**Protein abundance in human HepG2 hepatocellular carcinoma cells (1 to 256 of 6161)**

HepG2 is a human hepatoblastoma-derived line commonly used as a model of liver cells, since it retains many hepatocyte metabolic and secretory functions. Cells were cultured in DMEM with fetal bovine serum, collected subconfluent and lysed whole in hot SDS buffer for label-free shotgun proteomics, within a comparison of eleven human cell lines.

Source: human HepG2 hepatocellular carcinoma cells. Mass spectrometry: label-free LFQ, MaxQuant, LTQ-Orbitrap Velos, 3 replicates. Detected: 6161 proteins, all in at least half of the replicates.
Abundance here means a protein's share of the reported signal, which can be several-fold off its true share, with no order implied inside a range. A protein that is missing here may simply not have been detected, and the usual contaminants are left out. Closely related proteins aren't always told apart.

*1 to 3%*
Elongation factor 1-alpha 1 (EEF1A1).

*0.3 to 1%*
Alpha-actinin-4 (ACTN4); Adenosylhomocysteinase (AHCY); Annexin A5 (ANXA5); DNA repair nuclease/redox regulator APEX1 (APEX1); ATP synthase F(1) complex subunit beta, mitochondrial (ATP5F1B); Calreticulin (CALR); T-complex protein 1 subunit eta (CCT7); Clathrin heavy chain 1 (CLTC); Dehydrogenase/reductase SDR family member 2, mitochondrial (DHRS2); Cytoplasmic dynein 1 heavy chain 1 (DYNC1H1); Elongation factor 2 (EEF2); Fatty acid synthase (FASN); Glutamate dehydrogenase 1, mitochondrial (GLUD1).
Trifunctional enzyme subunit alpha, mitochondrial (HADHA); Heterogeneous nuclear ribonucleoprotein K (HNRNPK); Heat shock protein HSP 90-beta (HSP90AB1/HSP90AB3P); Endoplasmic reticulum chaperone BiP (HSPA5); 60 kDa heat shock protein, mitochondrial (HSPD1); Nucleolin (NCL); Nucleophosmin (NPM1); Protein disulfide-isomerase (P4HB); Large ribosomal subunit protein uL4 (RPL4); Triosephosphate isomerase (TPI1); UDP-glucose 6-dehydrogenase (UGDH).

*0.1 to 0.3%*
Alanine--tRNA ligase, cytoplasmic (AARS1); 4-aminobutyrate aminotransferase, mitochondrial (ABAT); Acetyl-CoA acetyltransferase, cytosolic (ACAT2); ATP-citrate synthase (ACLY); Aconitate hydratase, mitochondrial (ACO2); Alpha-actinin-1 (ACTN1); Alcohol dehydrogenase class-3 (ADH5); Neuroblast differentiation-associated protein AHNAK (AHNAK); Aldo-keto reductase family 1 member B1 (AKR1B1); Aldo-keto reductase family 1 member C3 (AKR1C3); Delta-1-pyrroline-5-carboxylate synthase (ALDH18A1); Aldehyde dehydrogenase 1A1 (ALDH1A1); Aldehyde dehydrogenase X, mitochondrial (ALDH1B1); Aldehyde dehydrogenase, mitochondrial (ALDH2); Fructose-bisphosphate aldolase A (ALDOA); Acidic leucine-rich nuclear phosphoprotein 32 family member A (ANP32A); Annexin A6, isoform CRA_c (ANXA6); AP-2 complex subunit beta (AP2B1); Adipocyte plasma membrane-associated protein (APMAP); ADP-ribosylation factor 1 (ARF1); Sodium/potassium-transporting ATPase subunit alpha-1 (ATP1A1); ATP synthase F(1) complex subunit alpha, mitochondrial (ATP5F1A); cDNA FLJ75174, highly similar to Homo sapiens calmodulin 1 (phosphorylase kinase, delta), mRNA (CALM); Cullin-associated NEDD8-dissociated protein 1 (CAND1); Calnexin (CANX); T-complex protein 1 subunit beta (CCT2); T-complex protein 1 subunit gamma (CCT3); T-complex protein 1 subunit delta (CCT4); T-complex protein 1 subunit epsilon (CCT5); T-complex protein 1 subunit zeta (CCT6A).
Liver carboxylesterase 1 (CES1); Cofilin-1 (CFL1); Cytoskeleton-associated protein 4 (CKAP4); Coatomer subunit alpha (COPA); Coatomer subunit beta' (COPB2); NADH-cytochrome b5 reductase 3 (CYB5R3); DNA damage-binding protein 1 (DDB1); ATP-dependent RNA helicase DDX1 (DDX1); Delta(24)-sterol reductase (DHCR24); ATP-dependent RNA helicase DHX15 (DHX15); Dipeptidyl peptidase 4 (DPP4); Enoyl-CoA hydratase, mitochondrial (ECHS1); Elongation factor 1-gamma (EEF1G); Eukaryotic translation initiation factor 1 (EIF1); Eukaryotic translation initiation factor 3 subunit A (EIF3A); Eukaryotic translation initiation factor 3 subunit B (EIF3B); Eukaryotic initiation factor 4A-I (EIF4A1); Eukaryotic translation initiation factor 4 gamma 1 (EIF4G1); Echinoderm microtubule-associated protein-like 4 (EML4); Alpha-enolase (ENO1); Epoxide hydrolase 1 (EPHX1); Bifunctional glutamate/proline--tRNA ligase (EPRS1); ERO1-like protein alpha (ERO1A); Endoplasmic reticulum resident protein 29 (ERP29); Extended synaptotagmin-1 (ESYT1); Eukaryotic peptide chain release factor subunit 1 (ETF1); Electron transfer flavoprotein subunit alpha, mitochondrial (ETFA); F-box only protein 2 (FBXO2); Filamin-A (FLNA); Filamin-B (FLNB).
Glucose-6-phosphate 1-dehydrogenase (G6PD); Neutral alpha-glucosidase AB (GANAB); Glyceraldehyde-3-phosphate dehydrogenase (GAPDH); Uncharacterized protein GARS (GARS); Trifunctional purine biosynthetic protein adenosine-3 (GART); Stalled ribosome sensor GCN1 (GCN1); Rab GDP dissociation inhibitor beta (GDI2); Glutamine--fructose-6-phosphate aminotransferase [isomerizing] 1 (GFPT1); Aspartate aminotransferase, cytoplasmic (GOT1); Aspartate aminotransferase, mitochondrial (GOT2); Glucose-6-phosphate isomerase (GPI); Glutathione S-transferase omega-1 (GSTO1); Histone H2B type 1-C/E/F/G/I (H2BC4/H2BC14); Histone H4 (H4C1); Trifunctional enzyme subunit beta, mitochondrial (HADHB); Heterogeneous nuclear ribonucleoprotein A3 (HNRNPA3); Heterogeneous nuclear ribonucleoproteins C1/C2 (HNRNPC); Heterogeneous nuclear ribonucleoprotein H (HNRNPH1); Heterogeneous nuclear ribonucleoprotein R (HNRNPR); Heterogeneous nuclear ribonucleoprotein U (HNRNPU); Heat shock protein HSP 90-alpha (HSP90AA1); Endoplasmin (HSP90B1); Heat shock 70 kDa protein 1/2 (HSPA1); Heat shock 70 kDa protein 4 (HSPA4); Heat shock cognate 71 kDa protein (HSPA8); Stress-70 protein, mitochondrial (HSPA9); Heat shock protein 105 kDa (HSPH1); Hypoxia up-regulated protein 1 (HYOU1); Isocitrate dehydrogenase [NADP] cytoplasmic (IDH1); Interleukin enhancer-binding factor 2 (ILF2).
Interleukin enhancer-binding factor 3 (ILF3); Importin-5 (IPO5); Ras GTPase-activating-like protein IQGAP1 (IQGAP1); Ras GTPase-activating-like protein IQGAP2 (IQGAP2); cDNA FLJ60424, highly similar to Junction plakoglobin (JUP); Importin subunit beta-1 (KPNB1); Keratin, type I cytoskeletal 18 (KRT18); Cytosol aminopeptidase (LAP3); L-lactate dehydrogenase A chain (LDHA); Prelamin-A/C (LMNA); Lamin-B1 (LMNB1); Leucine-rich PPR motif-containing protein, mitochondrial (LRPPRC); Methionine--tRNA ligase, cytoplasmic (MARS1); Putative uncharacterized protein MATR3 (MATR3); Malate dehydrogenase, mitochondrial (MDH2); C-1-tetrahydrofolate synthase, cytoplasmic (MTHFD1); Myosin-10 (MYH10); N-acetylneuraminate-9-phosphate synthase (NANS); Asparagine--tRNA ligase, cytoplasmic (NARS1); Nucleoside diphosphate kinase B (NME2); Nucleolar protein 56 (NOP56); Nucleolar protein 58 (NOP58); Puromycin-sensitive aminopeptidase (NPEPPS); Obg-like ATPase 1 (OLA1); Proliferation-associated protein 2G4 (PA2G4); Poly [ADP-ribose] polymerase 1 (PARP1); Phosphoenolpyruvate carboxykinase [GTP], mitochondrial (PCK2); Prenylcysteine oxidase 1 (PCYOX1); Protein disulfide-isomerase A3 (PDIA3); Protein disulfide-isomerase A4 (PDIA4).
Protein disulfide-isomerase A6 (PDIA6); Phosphatidylethanolamine-binding protein 1 (PEBP1); Phosphoglycerate mutase 1 (PGAM1); 6-phosphogluconate dehydrogenase, decarboxylating (PGD); Phosphoglycerate kinase 1 (PGK1); Prohibitin 1 (PHB1); Prohibitin-2 (PHB2); D-3-phosphoglycerate dehydrogenase (PHGDH); Pyruvate kinase PKM (PKM); Plectin (PLEC); NADPH--cytochrome P450 reductase (POR); Peptidyl-prolyl cis-trans isomerase A (PPIA); Peptidyl-prolyl cis-trans isomerase B (PPIB); Serine/threonine-protein phosphatase PP1-alpha catalytic subunit (PPP1CA); Serine/threonine-protein phosphatase 2A 65 kDa regulatory subunit A alpha isoform (PPP2R1A); Peroxiredoxin-1 (PRDX1); Peroxiredoxin-2 (PRDX2); Peroxiredoxin-6 (PRDX6); Glucosidase 2 subunit beta (PRKCSH); DNA-dependent protein kinase catalytic subunit (PRKDC); Pre-mRNA-processing-splicing factor 8 (PRPF8); Prosaposin (PSAP); Phosphoserine aminotransferase (PSAT1); Proteasome subunit alpha type-6 (PSMA6); 26S proteasome non-ATPase regulatory subunit 11 (PSMD11); Proteasome activator complex subunit 1 (PSME1); Polypyrimidine tract-binding protein 1 (PTBP1); Glycogen phosphorylase, brain form (PYGB); Glycogen phosphorylase, liver form (PYGL); Small ribosomal subunit protein RACK1 (RACK1).
Arginine--tRNA ligase, cytoplasmic (RARS1); Large ribosomal subunit protein eL15 (RPL15); Large ribosomal subunit protein uL3 (RPL3); Large ribosomal subunit protein uL18 (RPL5); Large ribosomal subunit protein uL10 (RPLP0/RPLP0P6); Large ribosomal subunit protein P1 (RPLP1); Dolichyl-diphosphooligosaccharide--protein glycosyltransferase subunit 1 (RPN1); Dolichyl-diphosphooligosaccharide--protein glycosyltransferase subunit 2 (RPN2); Small ribosomal subunit protein uS5 (RPS2); Ubiquitin-ribosomal protein eS31 fusion protein (RPS27A); Small ribosomal subunit protein uS3 (RPS3); Small ribosomal subunit protein eS4, X isoform (RPS4X); Ribosomal protein S6 kinase alpha-3 (RPS6KA3); Small ribosomal subunit protein eS7 (RPS7); Small ribosomal subunit protein eS8 (RPS8); Small ribosomal subunit protein uS4 (RPS9); Ribosome-binding protein 1 (RRBP1); Serine--tRNA ligase, cytoplasmic (SARS1); Serpin H1 (SERPINH1); Protein SET (SET); ADP/ATP translocase 3 (SLC25A6); Sodium-coupled neutral amino acid symporter 2 (SLC38A2); Staphylococcal nuclease domain-containing protein 1 (SND1); U5 small nuclear ribonucleoprotein 200 kDa helicase (SNRNP200); Superoxide dismutase [Mn], mitochondrial (SOD2); Spectrin alpha chain, non-erythrocytic 1 (SPTAN1); Spectrin beta chain, non-erythrocytic 1 (SPTBN1); Lupus La protein (SSB); Stress-induced-phosphoprotein 1 (STIP1); Stomatin-like protein 2, mitochondrial (STOML2).
Dolichyl-diphosphooligosaccharide--protein glycosyltransferase subunit STT3A (STT3A); Heterogeneous nuclear ribonucleoprotein Q (SYNCRIP); Transaldolase (TALDO1); Threonine--tRNA ligase 1, cytoplasmic (TARS1); T-complex protein 1 subunit alpha (TCP1); Transketolase (TKT); Tubulin beta-4B chain (TUBB4B); Elongation factor Tu, mitochondrial (TUFM); Thioredoxin (TXN); Ubiquitin-like modifier-activating enzyme 1 (UBA1); Valine--tRNA ligase (VARS1); Transitional endoplasmic reticulum ATPase (VCP); WD repeat-containing protein 1 (WDR1); Exportin-1 (XPO1); X-ray repair cross-complementing protein 6 (XRCC6).

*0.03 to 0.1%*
Acetyl-CoA acetyltransferase, mitochondrial (ACAT1); Acyl-CoA synthetase short-chain family member 3, mitochondrial (ACSS3); Bifunctional purine biosynthesis protein ATIC (ATIC); Chloride intracellular channel protein 1 (CLIC1); Catechol O-methyltransferase (COMT); Aspartate--tRNA ligase, cytoplasmic (DARS1); Acyl-CoA-binding protein (DBI); Nucleolar RNA helicase 2 (DDX21); Eukaryotic translation initiation factor 5A-1 (EIF5A/EIF5AL1); S-formylglutathione hydrolase (ESD); Histone H3.2 (H3C15/H3-4/H3-5); Vigilin (HDLBP); Heterogeneous nuclear ribonucleoproteins A2/B1 (HNRNPA2B1); Isocitrate dehydrogenase [NADP], mitochondrial (IDH2); Insulin-like growth factor 2 mRNA-binding protein 1 (IGF2BP1); Myosin-9 (MYH9); NAD(P)H dehydrogenase [quinone] 1 (NQO1); Bifunctional phosphoribosylaminoimidazole carboxylase/phosphoribosylaminoimidazole succinocarboxamide synthetase (PAICS); Protein RRP5 homolog (PDCD11); 26S proteasome regulatory subunit 7 (PSMC2); Prostaglandin E synthase 3 (PTGES3); Ras-related protein Rab-1A (RAB1A); Large ribosomal subunit protein eL6 (RPL6); Large ribosomal subunit protein uL30 (RPL7); Large ribosomal subunit protein P2 (RPLP2); Small ribosomal subunit protein uS7 (RPS5); Small ribosomal subunit protein uS2 (RPSA).
RNA-splicing ligase RtcB homolog (RTCB); Protein transport protein Sec31A (SEC31A); Electrogenic aspartate/glutamate antiporter SLC25A13, mitochondrial (SLC25A13); cDNA FLJ37450 fis, clone BRAWH2010354, highly similar to Monoamine-sulfating phenol sulfotransferase (EC 2.8.2.1) (ST1A5); Thioredoxin domain-containing protein 5 (TXNDC5); Nucleolar transcription factor 1 (UBTF); UDP-glucose:glycoprotein glucosyltransferase 1 (UGGT1); Tyrosine--tRNA ligase, cytoplasmic (YARS1); 14-3-3 protein epsilon (YWHAE).

Metabolic enzymes such as DHRS2, HADHA, GLUD1 and AHCY rank near the top, along with many ER folding proteins (BiP, protein disulfide-isomerases, calreticulin) that suit a secretory, liver-like cell. Classic secreted plasma proteins are not among the leading rows, as expected for a cell pellet rather than conditioned medium.